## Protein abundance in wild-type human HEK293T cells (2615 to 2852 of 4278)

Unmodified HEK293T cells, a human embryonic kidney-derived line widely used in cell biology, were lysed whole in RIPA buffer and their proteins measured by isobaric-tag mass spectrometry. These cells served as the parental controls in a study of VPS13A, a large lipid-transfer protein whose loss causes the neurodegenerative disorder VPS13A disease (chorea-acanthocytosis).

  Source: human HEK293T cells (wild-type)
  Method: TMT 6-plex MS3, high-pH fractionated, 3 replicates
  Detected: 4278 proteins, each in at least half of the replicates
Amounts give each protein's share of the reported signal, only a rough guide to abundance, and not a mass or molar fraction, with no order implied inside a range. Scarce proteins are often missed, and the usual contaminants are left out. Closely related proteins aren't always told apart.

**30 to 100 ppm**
  AASS (Alpha-aminoadipic semialdehyde synthase, mitochondrial)
  ABCB10 (ATP-binding cassette sub-family B member 10, mitochondrial)
  ABCF3 (ATP-binding cassette sub-family F member 3)
  ABHD14B (Putative protein-lysine deacylase ABHD14B)
  ACOT9 (Acyl-coenzyme A thioesterase 9, mitochondrial)
  ACSL1 (Long-chain-fatty-acid--CoA ligase 1)
  ACTR8 (Actin-related protein 8)
  AGAP3 (Arf-GAP with GTPase, ANK repeat and PH domain-containing protein 3)
  AKT1 (RAC-alpha serine/threonine-protein kinase)
  ALDH16A1 (Aldehyde dehydrogenase family 16 member A1)
  AMMECR1L (AMMECR1-like protein)
  ANAPC5 (Anaphase-promoting complex subunit 5)
  ANKLE2 (Ankyrin repeat and LEM domain-containing protein 2)
  APOO (MICOS complex subunit MIC26)
  ARL6IP4 (ADP-ribosylation factor-like protein 6-interacting protein 4)
  ARL8A (ADP-ribosylation factor-like protein 8A)
  ARPC5L (Actin-related protein 2/3 complex subunit 5-like protein)
  ARRB2 (Beta-arrestin-2)
  ATP5F1EP2 (ATP synthase subunit epsilon-like protein, mitochondrial)
  B2M (Beta-2-microglobulin)
  BABAM1 (BRISC and BRCA1-A complex member 1)
  BAIAP2L1 (BAR/IMD domain-containing adapter protein 2-like 1)
  BCAT2 (Branched-chain-amino-acid aminotransferase, mitochondrial)
  BICD2 (Protein bicaudal D homolog 2)
  BLTP3B (Bridge-like lipid transfer protein family member 3B)
  BOLA3 (BolA-like protein 3)
  BORCS5 (BLOC-1-related complex subunit 5)
  CBL (E3 ubiquitin-protein ligase CBL)
  CCDC6 (Coiled-coil domain-containing protein 6)
  CDCA8 (Borealin)
  CDK13 (Cyclin-dependent kinase 13)
  CDK5 (Cyclin-dependent kinase 5)
  CDKN2AIP (CDKN2A-interacting protein)
  CFAP36 (Cilia- and flagella-associated protein 36)
  CHCHD1 (Small ribosomal subunit protein mS37)
  CHLSN (Protein cholesin)
  CNOT10 (CCR4-NOT transcription complex subunit 10)
  COG5 (Conserved oligomeric Golgi complex subunit 5)
  COMMD3 (COMM domain-containing protein 3)
  COPS7A (COP9 signalosome complex subunit 7a)
  COX15 (Heme A synthase COX15)
  COX7A2 (Cytochrome c oxidase subunit 7A2, mitochondrial)
  CRK (Adapter molecule crk)
  CRTAP (Cartilage-associated protein)
  CTPS2 (CTP synthase 2)
  CTSC (Dipeptidyl peptidase 1)
  CUSTOS (Protein CUSTOS)
  CYB5B (Cytochrome b5 type B)
  DCK (Deoxycytidine kinase)
  DCUN1D1 (DCN1-like protein 1)
  DDX28 (Probable ATP-dependent RNA helicase DDX28)
  DIP2B (Disco-interacting protein 2 homolog B)
  DNAJB11 (DnaJ homolog subfamily B member 11)
  DPF2 (Zinc finger protein ubi-d4)
  DPH5 (Diphthine methyl ester synthase)
  DUS3L (tRNA-dihydrouridine(47) synthase [NAD(P)(+)]-like)
  DVL2 (Segment polarity protein dishevelled homolog DVL-2)
  DYNLL2 (Dynein light chain 2, cytoplasmic)
  DYNLRB1 (Dynein light chain roadblock-type 1)
  EFL1 (Elongation factor-like GTPase 1)
  EGLN1 (Egl nine homolog 1)
  EIF2B4 (Translation initiation factor eIF2B subunit delta)
  EIF4E2 (Eukaryotic translation initiation factor 4E type 2)
  EMC2 (ER membrane protein complex subunit 2)
  EMG1 (Ribosomal RNA small subunit methyltransferase NEP1)
  ENOPH1 (Enolase-phosphatase E1)
  ERC1 (ELKS/Rab6-interacting/CAST family member 1)
  ESS2 (Splicing factor ESS-2 homolog)
  ESYT2 (Extended synaptotagmin-2)
  EXOSC7 (Exosome complex component RRP42)
  FAHD1 (Oxaloacetate tautomerase FAHD1, mitochondrial)
  FAM177A1 (Protein FAM177A1)
  FHL2 (Four and a half LIM domains protein 2)
  FKBP14 (Peptidyl-prolyl cis-trans isomerase FKBP14)
  FLOT2 (Flotillin-2)
  FLYWCH2 (FLYWCH family member 2)
  GEMIN2 (Gem-associated protein 2)
  GINS1 (DNA replication complex GINS protein PSF1)
  GLB1 (Beta-galactosidase)
  GLG1 (Golgi apparatus protein 1)
  GLYR1 (Cytokine-like nuclear factor N-PAC)
  GNG12 (Guanine nucleotide-binding protein G(I)/G(S)/G(O) subunit gamma-12)
  GNPAT (Dihydroxyacetone phosphate acyltransferase)
  GPD2 (Glycerol-3-phosphate dehydrogenase, mitochondrial)
  GPT2 (Alanine aminotransferase 2)
  GSTZ1 (Maleylacetoacetate isomerase)
  HEATR6 (HEAT repeat-containing protein 6)
  HGH1 (Protein HGH1 homolog)
  HS2ST1 (Heparan sulfate 2-O-sulfotransferase 1)
  HSD17B11 (Estradiol 17-beta-dehydrogenase 11)
  ILVBL (2-hydroxyacyl-CoA lyase 2)
  INTS7 (Integrator complex subunit 7)
  IPO11 (Importin-11)
  ITCH (E3 ubiquitin-protein ligase Itchy homolog)
  ITPR2 (Inositol 1,4,5-trisphosphate-gated calcium channel ITPR2)
  IWS1 (Protein IWS1 homolog)
  JMJD6 (Bifunctional arginine demethylase and lysyl-hydroxylase JMJD6)
  KAT7 (Histone acetyltransferase KAT7)
  KIF20A (Kinesin-like protein KIF20A)
  KIF22 (Kinesin-like protein KIF22)
  KIFC1 (Kinesin-like protein KIFC1)
  KLHDC4 (Kelch domain-containing protein 4)
  LANCL1 (Glutathione S-transferase LANCL1)
  LIAT1 (Protein LIAT1)
  LIN28B (Protein lin-28 homolog B)
  LRRC41 (Leucine-rich repeat-containing protein 41)
  MAD1L1 (Mitotic spindle assembly checkpoint protein MAD1)
  MAIP1 (m-AAA protease-interacting protein 1, mitochondrial)
  MED20 (Mediator of RNA polymerase II transcription subunit 20)
  MFAP1 (Microfibrillar-associated protein 1)
  MGA (MAX gene-associated protein)
  MGST3 (Glutathione S-transferase 3, mitochondrial)
  MKLN1 (Muskelin)
  MPHOSPH8 (M-phase phosphoprotein 8)
  MRPL10 (Large ribosomal subunit protein uL10m)
  MRPL16 (Large ribosomal subunit protein uL16m)
  MRPL17 (Large ribosomal subunit protein bL17m)
  MRPL22 (Large ribosomal subunit protein uL22m)
  MRPL51 (Large ribosomal subunit protein mL51)
  MTARC1 (Mitochondrial amidoxime-reducing component 1)
  MTCH1 (Mitochondrial carrier homolog 1)
  MTHFD2L (Bifunctional methylenetetrahydrofolate dehydrogenase/cyclohydrolase 2, mitochondrial)
  MVB12A (Multivesicular body subunit 12A)
  MYCBP (c-Myc-binding protein)
  NAPG (Gamma-soluble NSF attachment protein)
  NCBP2 (Nuclear cap-binding protein subunit 2)
  NDUFA11 (NADH dehydrogenase [ubiquinone] 1 alpha subcomplex subunit 11)
  NDUFA12 (NADH dehydrogenase [ubiquinone] 1 alpha subcomplex subunit 12)
  NDUFB6 (NADH dehydrogenase [ubiquinone] 1 beta subcomplex subunit 6)
  NDUFS8 (NADH dehydrogenase [ubiquinone] iron-sulfur protein 8, mitochondrial)
  NEDD1 (Protein NEDD1)
  NEFL (Neurofilament light polypeptide)
  NFS1 (Cysteine desulfurase)
  NFU1 (NFU1 iron-sulfur cluster scaffold homolog, mitochondrial)
  NFXL1 (NF-X1-type zinc finger protein NFXL1)
  NGDN (Neuroguidin)
  NIF3L1 (NIF3-like protein 1)
  NMT2 (Glycylpeptide N-tetradecanoyltransferase 2)
  NOB1 (RNA-binding protein NOB1)
  NUDCD3 (NudC domain-containing protein 3)
  NUDT1 (Oxidized purine nucleoside triphosphate hydrolase)
  OBI1 (ORC ubiquitin ligase 1)
  OCIAD1 (OCIA domain-containing protein 1)
  ORC4 (Origin recognition complex subunit 4)
  OSGEP (tRNA N6-adenosine threonylcarbamoyltransferase)
  OTUD7B (OTU domain-containing protein 7B)
  PACS1 (Phosphofurin acidic cluster sorting protein 1)
  PAF1 (RNA polymerase II-associated factor 1 homolog)
  PCLAF (PCNA-associated factor)
  PEA15 (Astrocytic phosphoprotein PEA-15)
  PGRMC2 (Membrane-associated progesterone receptor component 2)
  PHF2 (Lysine-specific demethylase PHF2)
  PIGK (GPI-anchor transamidase)
  PIH1D1 (PIH1 domain-containing protein 1)
  PKNOX1 (Homeobox protein PKNOX1)
  PLIN2 (Perilipin-2)
  PMVK (Phosphomevalonate kinase)
  POGZ (Pogo transposable element with ZNF domain)
  POLR1G (DNA-directed RNA polymerase I subunit RPA34)
  POLR2I (DNA-directed RNA polymerase II subunit RPB9)
  PPIL2 (RING-type E3 ubiquitin-protein ligase PPIL2)
  PPP1CB (Serine/threonine-protein phosphatase PP1-beta catalytic subunit)
  PPP2R5E (Serine/threonine-protein phosphatase 2A 56 kDa regulatory subunit epsilon isoform)
  PXN (Paxillin)
  QRSL1 (Glutamyl-tRNA(Gln) amidotransferase subunit A, mitochondrial)
  QTRT2 (Queuine tRNA-ribosyltransferase accessory subunit 2)
  RAB35 (Ras-related protein Rab-35)
  RAB9A (Ras-related protein Rab-9A)
  RAP1A (Ras-related protein Rap-1A)
  RBIS (Ribosomal biogenesis factor)
  RBM42 (RNA-binding protein 42)
  REXO1 (RNA exonuclease 1 homolog)
  RMDN1 (Regulator of microtubule dynamics protein 1)
  RP2 (Protein XRP2)
  RRAGB (Ras-related GTP-binding protein B)
  RRAGC (Ras-related GTP-binding protein C)
  RRP36 (Ribosomal RNA processing protein 36 homolog)
  RWDD1 (RWD domain-containing protein 1)
  S100A11 (Protein S100-A11)
  SAR1B (Small COPII coat GTPase SAR1B)
  SCAMP1 (Secretory carrier-associated membrane protein 1)
  SCCPDH (Saccharopine dehydrogenase-like oxidoreductase)
  SCPEP1 (Retinoid-inducible serine carboxypeptidase)
  SCRN1 (Secernin-1)
  SEC24B (Protein transport protein Sec24B)
  SEPTIN10 (Septin-10)
  SEPTIN6 (Septin-6)
  SERF2 (Small EDRK-rich factor 2)
  SETD7 (Histone-lysine N-methyltransferase SETD7)
  SETDB1 (Histone-lysine N-methyltransferase SETDB1)
  SH3KBP1 (SH3 domain-containing kinase-binding protein 1)
  SHPK (Sedoheptulokinase)
  SLC25A17 (Peroxisomal membrane protein PMP34)
  SLC25A22 (Mitochondrial glutamate carrier 1)
  SLC35A4 (SLC35A4 upstream open reading frame protein)
  SMARCA1 (SWI/SNF-related matrix-associated actin-dependent regulator of chromatin subfamily A member 1)
  SMC6 (Structural maintenance of chromosomes protein 6)
  SOAT1 (Sterol O-acyltransferase 1)
  SPAST (Spastin)
  SPR (Sepiapterin reductase)
  SQLE (Squalene monooxygenase)
  SRC (Proto-oncogene tyrosine-protein kinase Src)
  SSR3 (Translocon-associated protein subunit gamma)
  STK4 (Serine/threonine-protein kinase 4)
  STRN3 (Striatin-3)
  SURF6 (Surfeit locus protein 6)
  SYNJ2BP (Synaptojanin-2-binding protein)
  TBC1D15 (TBC1 domain family member 15)
  TERF2IP (Telomeric repeat-binding factor 2-interacting protein 1)
  TFB1M (Dimethyladenosine transferase 1, mitochondrial)
  THOC6 (THO complex subunit 6)
  TIMM8A (Mitochondrial import inner membrane translocase subunit Tim8 A)
  TMED4 (Transmembrane emp24 domain-containing protein 4)
  TMEM33 (Transmembrane protein 33)
  TRAPPC3 (Trafficking protein particle complex subunit 3)
  TRUB1 (Pseudouridylate synthase TRUB1)
  TTF2 (Transcription termination factor 2)
  TTK (Dual specificity protein kinase TTK)
  TUBG1 (Tubulin gamma-1 chain)
  TXNL4A (Thioredoxin-like protein 4A)
  TYMS (Thymidylate synthase)
  TYW1 (S-adenosyl-L-methionine-dependent tRNA 4-demethylwyosine synthase TYW1)
  UBE2A (Ubiquitin-conjugating enzyme E2 A)
  UBE4A (Ubiquitin conjugation factor E4 A)
  USP19 (Ubiquitin carboxyl-terminal hydrolase 19)
  VPS25 (Vacuolar protein-sorting-associated protein 25)
  VPS4B (Vacuolar protein sorting-associated protein 4B)
  VRK2 (Serine/threonine-protein kinase VRK2)
  WASF2 (Actin-binding protein WASF2)
  WDR6 (tRNA (34-2'-O)-methyltransferase regulator WDR6)
  WTAP (Pre-mRNA-splicing regulator WTAP)
  YAP1 (Transcriptional coactivator YAP1)
  YIPF5 (Protein YIPF5)
  ZMYM2 (Zinc finger MYM-type protein 2)
  ZMYND8 (MYND-type zinc finger-containing chromatin reader ZMYND8)
  ZNF512 (Zinc finger protein 512)
  ZNF787 (Zinc finger protein 787)
  ZWILCH (Protein zwilch homolog)